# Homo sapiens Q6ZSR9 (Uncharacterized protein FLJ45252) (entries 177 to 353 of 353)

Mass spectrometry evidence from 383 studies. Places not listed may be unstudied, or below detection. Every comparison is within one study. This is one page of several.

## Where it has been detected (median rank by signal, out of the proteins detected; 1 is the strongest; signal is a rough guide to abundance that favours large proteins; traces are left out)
  LM3 cells; rank 3200 of 5300 (1 study)
  liver metastasis; rank 3800 of 7000 (1 study)
  mobilized peripheral blood CD34+ cells; rank 4100 of 8300 (1 study)
  MelJuSo cells; rank 3700 of 6700 (1 study)
  CD34+ hematopoietic stem/progenitor cells; rank 3800 of 7000 (1 study)
  Caco-2 cells; rank 3800 of 7100 (2 studies, 2500 to 5100)
  Jurkat cells; rank 3800 of 7100 (6 studies, 2500 to 4500)
  jejunal enterocytes; rank 3600 of 6200 (1 study)
  SCaBER cells; rank 3400 of 5400 (1 study)
  lentoid bodies; rank 4300 of 8700 (1 study)
  HFFF2 cells; rank 3700 of 6700 (1 study)
  jejunal mucosa; rank 3700 of 6400 (1 study)
  K562 cells; rank 4000 of 7700 (7 studies, 320 to 5400)
  HFFF-TERT fibroblasts (Homo sapiens with human cytomegalovirus); rank 3500 of 5800 (1 study)
  NCI-H1975 cells; rank 4100 of 7900 (1 study)
  1321N1 cells; rank 4800 of 11000 (1 study)
  PL-21 cells; rank 3500 of 5700 (1 study)
  MM6 cells; rank 3600 of 5900 (1 study)
  SK-N-BE(2)-C cells; rank 3200 of 4700 (1 study)
  A549 cells (Homo sapiens with Influenza A virus); rank 4400 of 8800 (2 studies, 3700 to 5000)
  A431 cells; rank 4200 of 8000 (2 studies, 3900 to 4400)
  cerebral cortex; rank 3500 of 5600 (1 study)
  iPSC-derived midbrain dopaminergic neurons; rank 3900 of 6800 (2 studies, 3700 to 4000)
  pancreas; rank 3700 of 6300 (2 studies, 3300 to 4100)
  iPSC-derived retinal pigment epithelium; rank 4100 of 7600 (1 study)
  EGI-1 cells; rank 3600 of 5800 (1 study)
  right atrium; rank 3400 of 5200 (1 study)
  pericytes (Homo sapiens with Severe acute respiratory syndrome coronavirus 2); rank 3800 of 6500 (1 study)
  BLM cells; rank 4200 of 7700 (1 study)
  LGG275 astrocytoma cells; rank 3500 of 5300 (1 study)
  DAOY cells; rank 3700 of 5900 (2 studies, 3100 to 4400)
  A2780 cells; rank 4200 of 7300 (3 studies, 3200 to 4300)
  HEK293 cells; rank 4300 of 7600 (10 studies, middle half 3300 to 4600)
  fibroblasts (Homo sapiens with Human betaherpesvirus 5); rank 4100 of 6900 (1 study)
  OV81.2 cells; rank 4200 of 7200 (1 study)
  BT-549 cells; rank 4200 of 7200 (2 studies, 3500 to 4900)
  pericytes (Homo sapiens with Human immunodeficiency virus 1 with Severe acute respiratory syndrome coronavirus 2); rank 4000 of 6500 (1 study)
  MM1 cells; rank 3700 of 5600 (4 studies, 3200 to 4000)
  iPSC-derived neuronal cells; rank 4400 of 7600 (1 study)
  SH-SY5Y cells; rank 4300 of 7500 (5 studies, 2700 to 5500)
  neural stem cells; rank 4600 of 8400 (2 studies, 4300 to 4800)
  H4 cells; rank 3600 of 5100 (1 study)
  HAP1 cells; rank 4300 of 7300 (6 studies, 3900 to 4900)
  valve interstitial cells; rank 4400 of 7600 (1 study)
  AML cells; rank 4200 of 6600 (1 study)
  LNCaP AI cells; rank 4200 of 6700 (1 study)
  HCT116 cells; rank 4800 of 8700 (3 studies, 4600 to 6600)
  DKFZ-BT40 cells; rank 3900 of 5600 (1 study)
  pericytes; rank 4300 of 6500 (1 study)
  iPSC-derived myoblasts; rank 4000 of 5700 (1 study)
  ML-2 cells; rank 4100 of 5800 (1 study)
  iPSC-derived neural cells; rank 4900 of 8300 (1 study)
  DLD-1 cells; rank 4300 of 6400 (2 studies, 2400 to 6100)
  embryonic stem cells; rank 4900 of 8300 (2 studies, 3500 to 6200)
  LS174T cells; rank 4100 of 6000 (1 study)
  mammary xenograft tumor (Homo sapiens with Mus musculus); rank 4900 of 8300 (1 study)
  OCI-AML2 cells; rank 4200 of 6100 (1 study)
  BE(2)-C cells; rank 4700 of 7400 (1 study)
  prostate cancer organoids; rank 4600 of 7100 (1 study)
  QBI-293 cells; rank 4500 of 7000 (1 study)
  SW480 cells; rank 4800 of 7900 (3 studies, 4200 to 5500)
  MCF7 and T47D cells; rank 4700 of 7400 (1 study)
  induced pluripotent stem cells; rank 4800 of 7800 (5 studies, 3500 to 5000)
  jejunal enteroids; rank 4500 of 6700 (1 study)
  COR-L24 cells; rank 5100 of 8500 (1 study)
  HFFF2 cells (Homo sapiens with Human betaherpesvirus 5); rank 4600 of 6800 (1 study)
  MCF-7 cells; rank 4800 of 7400 (4 studies, 4500 to 5400)
  RKO cells; rank 4800 of 7300 (1 study)
  synovial membrane; rank 4700 of 7000 (1 study)
  Flp-In 293 cells; rank 5000 of 7700 (1 study)
  lung; rank 5300 of 8800 (1 study)
  TT cells; rank 5200 of 8100 (1 study)
  MEL202 R625G-DEG cells; rank 5200 of 7900 (1 study)
  HEK293 Flp-In cells; rank 5400 of 8400 (1 study)
  Merkel cell carcinoma xenograft tumor (Homo sapiens with Mus musculus); rank 6100 of 11000 (1 study)
  SW620 cells; rank 5100 of 7300 (2 studies, 4700 to 5500)
  Caco-2 cells (Homo sapiens with Severe acute respiratory syndrome coronavirus 2); rank 5100 of 7400 (1 study)
  LS180 cells; rank 6300 of 11000 (1 study)
  medulloblastoma tumor; rank 5600 of 8300 (1 study)
  T-REx-293 cells; rank 6000 of 8900 (1 study)
  trophectoderm-like cells; rank 5900 of 8600 (1 study)

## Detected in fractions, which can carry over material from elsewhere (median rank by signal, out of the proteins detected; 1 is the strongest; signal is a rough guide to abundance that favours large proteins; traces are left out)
  PC-3 cells, extracellular vesicles; rank 350 of 3600 (1 study)

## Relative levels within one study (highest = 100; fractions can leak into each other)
  autonomic ganglia cancer cell lines 100, kidney cancer cell lines 82, pleura cancer cell lines 78, bone cancer cell lines 65, down to upper aerodigestive tract cancer cell lines 35
  A-498 cells 100, ACHN cells 52, ECRF24 cells 51, Caki-2 cells 38
  SH-4 cells 100, G-361 cells 84, SK-MEL-1 cells 81, RPMI-7951 cells 65, down to SK-MEL-3 cells 41
  iPSC-derived endothelial cells 100, HUVEC 76, induced pluripotent stem cells 12
  SNU-387 cells 100, SNU-182 cells 99, Huh7 cells 88, Hep3B cells 77, down to PLC/PRF/5 cells 44
  LPS141 cells 100, A431 cells 73, NCI-H2030 cells 69, SK-MEL-147 cells 68, down to MCF7 cells 30
  PANC-1 cells 100, HPAC cells 94, Panc 10.05 cells 85, MIA PaCa-2 cells 64, down to SW1990 cells 47
  SNU-182 cells 100, SNU-387 cells 100, Huh7 cells 89, Hep3B cells 78, down to PLC/PRF/5 cells 44
  SK-OV-3 cells 100, KURAMOCHI cells 94, CaOV3 cells 82, OVSAHO cells 69, down to A2780 cells 30
  fractions of neural stem cells: cytosol 100, whole 90, nucleus 43
  NOMO-1 cells 100, K562 cells 61, MOLM-16 cells 41

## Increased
  BT-549 triple-negative breast cancer cells vs non-tumorigenic MCF-10A cells, in human BT-549 breast cancer cells vs human MCF-10A breast epithelial cells: 1.8× (n=9)
  SARS-CoV-2 infection (24 h) vs mock, in human Calu-3 cells: 1.5× (n=3)
  p62 knockdown vs control shRNA, in cultured human cancer cells carrying mutant p53 R273H: 1.5× (n=2)
  FBL knockdown vs scrambled control, 48 h, in cultured human cells: 1.3× (n=3)
  FBL knockdown vs scrambled control, 96 h, in cultured human cells: 1.3× (n=3)
  gefitinib-resistant HCC827/GR vs parental HCC827, in human HCC827 lung adenocarcinoma cells: 2× (n=3)
  COX6B1 knockout vs wild type, in human HEK293 cells: 1.7× (n=3)
  ATP5F1B knockout vs wild type, in human HEK293 cells: 1.7× (n=3)
  14 days on 2D polystyrene vs day 0, in CD34-positive hematopoietic stem cells from mobilized peripheral blood of healthy donors, expanded in vitro: 2.4× (n=4)
  14 days on 3D PDMS scaffolds vs day 0, in CD34-positive hematopoietic stem cells from mobilized peripheral blood of healthy donors, expanded in vitro: 1.9× (n=4)
  sodium butyrate (0.5 mM, 5 days) vs undifferentiated, in human HL-60 clone 15 cells: 3.4× (n=4)
  sodium butyrate plus IL-5 (5 days) vs undifferentiated, in human HL-60 clone 15 cells: 5.4× (n=4)
  induced hepatocytes vs iPSCs, both control, in induced hepatocytes differentiated from human iPSCs in culture vs human induced pluripotent stem cells: 1.7× (n=5)
  iPSC-derived endothelial cells (day 21) vs undifferentiated iPSCs, in human iPSC-derived endothelial cells vs human induced pluripotent stem cells: 8.5× (n=3)
  day 17 of differentiation vs day 0, in human induced pluripotent stem cells differentiated into keratinocytes in culture: 3× (n=5)
  passage 0 vs day 17 of differentiation, in human induced pluripotent stem cells differentiated into keratinocytes in culture: 1.6× (n=5)
  hepatocellular carcinoma tumor vs adjacent non-tumor tissue, in liver tissue from patients with hepatocellular carcinoma: 2.4× (n=124)
  10 nM R1881 vs ethanol vehicle, in human LNCaP cells grown in charcoal-stripped serum medium: 1.8× (n=3)
  palbociclib (7 days) vs DMSO, in serum-containing medium, in human MDA-MB-231 breast cancer cells: 1.4× (n=2)
  palbociclib (7 days) vs DMSO, serum-free medium for the last 24 h, in human MDA-MB-231 breast cancer cells: 1.4× (n=3)
  MDA-MB-231 triple-negative breast cancer cells vs non-tumorigenic MCF-10A cells, in human MDA-MB-231 breast cancer cells vs human MCF-10A breast epithelial cells: 2.6× (n=9)
  radioresistant vs parental (radiosensitive), in human MDA-MB-231 triple-negative breast cancer cells: 3.8× (n=3)
  EZH2 inhibitor vs DMSO, in human OCI-Ly8 diffuse large B cell lymphoma cells: 1.7× (n=4)
  DOT1L inhibitor plus EZH2 inhibitor vs DMSO, in human OCI-Ly8 diffuse large B cell lymphoma cells: 2.5× (n=4)
  long-term zinc treatment vs untreated, in human PC-3 prostate cancer cells: 1.7× (n=3)
  day 3 vs day 0 of neuronal induction, 2D culture, in human ReNcell neural stem cells differentiated into neurons: 1.3× (n=2)
  palbociclib alone (enlarged) vs palbociclib plus Torin1 for 6 days, in human RPE1 cells arrested in G1 with palbociclib: 1.4× (n=3)
  10 µM TBBPA vs DMSO (8 days), in in vitro differentiated human SGBS adipocytes: 1.5× (n=4)
  10 µM TCBPA vs DMSO (8 days), in in vitro differentiated human SGBS adipocytes: 1.8× (n=4)
  10-fold excess cysteine vs complete medium (24 h), in human SKBR3 cells: 1.5× (n=3)
  2% DMSO vs N2B27 medium without DMSO, in human naive pluripotent stem cells differentiated in 2D culture toward trophectoderm: 1.7×
  temozolomide for 6 days vs untreated, in human U251 glioblastoma cells under continuous temozolomide treatment: 1.6× (n=5)
  1 mM glyoxal (48 h) vs untreated, in primary human umbilical vein endothelial cells (HUVEC): 1.7× (n=4)

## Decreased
  90 days of differentiation vs undifferentiated stem cells, in human neocortex-derived neuroepithelial stem cell cultures: 1.8× (n=3)
  indisulam (24 h) vs DMSO, in human HCT116 cells: 2.1× (n=6)
  MG132 vs DMSO in cysteine-free medium, in human HEK293T cells: 1.8× (n=4)
  HCMV infection (48 h) vs mock, in wild-type cells, in human HFF-1 foreskin fibroblasts: 1.7× (n=4)
  HCMV infection (72 h) vs mock, in wild-type cells, in human HFF-1 foreskin fibroblasts: 2.2× (n=4)
  HCMV infection (72 h) vs mock, in ZAP knockout cells, in human HFF-1 foreskin fibroblasts: 1.5× (n=4)
  venetoclax-azacitidine resistant subline vs parental, in human HL-60 acute myeloid leukemia cells: 1.6× (n=4)
  iPSC 201B7 vs parental dermal fibroblasts, in human induced pluripotent stem cells 201B7 vs human dermal fibroblasts HDF1388 in culture: 3.2× (n=3)
  differentiation day 4 (96 h) vs proliferating myoblasts (day -1), in immortalized human KM155C25 skeletal muscle satellite cells: 1.3× (n=3)
  MALAT1 knockdown vs negative control, in human LM3 hepatocellular carcinoma cells: 1.9× (n=3)
  stimulation (anti-CD3/CD28, IL-12, IL-18, 18 h) vs IL-2 only, in IL-2 expanded human MAIT cells isolated from blood and cultured: 1.8× (n=4)
  interleukin-6 plus diclofenac vs interleukin-6 alone (6 h), in primary human hepatocytes in culture: 1.5× (n=3)
  signet ring carcinoma cells vs non-cancerous epithelial cells, in laser-microdissected cells from formalin-fixed prostate tissue of a patient with signet ring cell carcinoma: 2.7× (n=3)
  day 8 vs day 0 of neuronal induction, 3D culture, in human ReNcell neural stem cells differentiated into neurons: 1.4× (n=2)
  day 18 vs day 0 of neuronal induction, 3D culture, in human ReNcell neural stem cells differentiated into neurons: 1.5× (n=2)
  Semliki Forest virus infection vs mock, in human THP-1 cells: 5.3× (n=4)

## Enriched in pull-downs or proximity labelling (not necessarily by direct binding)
  wild-type (0 h) CK1α pull-down vs CK1α knockout, in anti-CK1α immunoprecipitates from human cultured cells: 2.4× (n=4)
  wild-type (2 h) CK1α pull-down vs CK1α knockout, in anti-CK1α immunoprecipitates from human cultured cells: 2.6× (n=4)
  TurboID-SCAPER pull-down vs untagged cells, both with combretastatin A4, in streptavidin pull-downs of biotinylated proteins from human Flp-In T-REx HEK293 cells: 3.6× (n=2)
  HA-miniTurboID-DPP9 S730A pull-down vs cells without bait, both with thapsigargin, in streptavidin pull-downs of biotinylated proteins from human HEK293 DPP9 knockout Flp-In T-REx cells: quantified only in mTB-DPP9 S730A bait (n=2)
  miniTurbo-CSNK1G1 (30 min biotin) vs miniTurbo-V5 alone (60 min biotin), in streptavidin pull-downs from human HEK293T cells: quantified only in CK1γ1 bait (n=3)
  miniTurbo-CSNK1G3 (30 min biotin) vs miniTurbo-V5 alone (60 min biotin), in streptavidin pull-downs from human HEK293T cells: quantified only in CK1γ3 bait (n=3)
  Kv1.3-TurboID fusion pull-down vs non-TurboID control pull-down, in streptavidin pull-downs of biotinylated proteins from human Jurkat T cells: quantified only in Kv1.3-TurboID (n=3)
  IFNAR2-TurboID vs Lyn11-GFP-TurboID, both with IFN-α2 for 20 min, in streptavidin pull-downs of biotinylated proteins from human MRC-5/hTERT lung fibroblasts expressing TurboID fusions: 2.9× (n=3)
  IFNAR2-TurboID vs Lyn11-GFP-TurboID, both with IFN-α2 for 60 min, in streptavidin pull-downs of biotinylated proteins from human MRC-5/hTERT lung fibroblasts expressing TurboID fusions: 2.6× (n=3)
  TYK2-TurboID vs TurboID-GFP-NES, both with IFN-α2 for 120 min, in streptavidin pull-downs of biotinylated proteins from human MRC-5/hTERT lung fibroblasts expressing TurboID fusions: 2.2× (n=3)

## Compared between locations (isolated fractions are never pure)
  CD8+ T cells vs B cells, in Homo sapiens: quantified only in CD8 T cells (n=4)
  nuclear vs cytoplasmic fraction, mock-infected, in Homo sapiens foreskin fibroblasts: 2.8× lower (n=3)
  immortalized HCMEC/D3 cells vs primary HBMVEC, in Homo sapiens: 1.6× lower (n=3)
  HUVECs vs iPSCs, in Homo sapiens: 6.5× higher (n=3)
  KURAMOCHI vs NIHOVCAR3 cells, in Homo sapiens: 1.9× higher (n=6)
  monocytes vs CD8+ T cells, in Homo sapiens: 4.2× lower (n=4)
  nucleus vs whole cell input, in human neural stem cells: 2× lower (n=4)
  nucleus vs cytosol, in human neural stem cells: 2.3× lower (n=4)

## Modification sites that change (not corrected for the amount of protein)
  S175 phosphorylation (Q6ZSR9): 2 µM rosiglitazone vs solvent control, in differentiated human SGBS adipocytes at day 12: 7× higher (n=4)
  S175 phosphorylation (Q6ZSR9): lipid-tethered Siglec-9 glycopolypeptide vs vehicle, both with LPS for 5 min, in CMAS knockout THP-1 macrophages stimulated with LPS: 1.9× higher (n=3)
  S285 phosphorylation (Q6ZSR9): USP7 inhibitor (2 h) vs untreated, in human retinal pigment epithelial cells: 1.3× higher (n=3)
  S285 phosphorylation (Q6ZSR9): USP7 inhibitor (4 h) vs untreated, in human retinal pigment epithelial cells: 1.7× higher (n=2)
  S285 phosphorylation (Q6ZSR9): okadaic acid vs untreated, in human retinal pigment epithelial cells: 5.2× higher (n=3)
  S285 phosphorylation (Q6ZSR9): trametinib (1 µM, 2 h) vs DMSO, in human WM239a melanoma cells stably expressing BRAF V600E: 4.6× lower (n=4)
  S294 phosphorylation (Q6ZSR9): activation for 6 h vs unstimulated, in human Jurkat T cells: 1.8× lower (n=3)
  S294 phosphorylation (Q6ZSR9): activation for 18 h vs unstimulated, in human Jurkat T cells: 1.7× lower (n=3)
  S294 phosphorylation (Q6ZSR9): DYRK1B-SFB overexpression (doxycycline, 36 h) vs DYRK1B control line, in human RPE1 epithelial cells: 5× higher (n=2)
  S300 phosphorylation (Q6ZSR9): lipid-tethered Siglec-9 glycopolypeptide vs vehicle, both with LPS for 5 min, in CMAS knockout THP-1 macrophages stimulated with LPS: 1.9× higher (n=3)
  S93 phosphorylation (Q6ZSR9): hypoxia and glucose deprivation vs normoxia and glucose-replete, in human 5637 bladder cancer cells: 2.6× lower (n=3)
  S93 phosphorylation (Q6ZSR9): calcium ionophore-derived EVs (30 min) vs PBS, in human HMEC-1 microvascular endothelial cells: 1.5× lower (n=3)
  S93 phosphorylation (Q6ZSR9): MRTX1257 (24 h) vs DMSO, in human MIA PaCa-2 pancreatic cancer cells: 1.4× lower (n=4)
  S93 phosphorylation (Q6ZSR9): DYRK1B-SFB overexpression (doxycycline, 36 h) vs DYRK1B control line, in human RPE1 epithelial cells: 1.9× lower (n=2)
  S93 phosphorylation (Q6ZSR9): 2 µM rosiglitazone vs solvent control, in differentiated human SGBS adipocytes at day 12: 13× higher (n=4)
  S93 phosphorylation (Q6ZSR9): differentiated adipocytes (solvent) vs preadipocytes, in differentiated human SGBS adipocytes at day 12 vs human SGBS preadipocytes: 11× lower (n=4)
  S93 phosphorylation (Q6ZSR9): MRTX1257 (72 h) vs DMSO, in human SW837 colorectal cancer cells: 1.5× lower (n=4)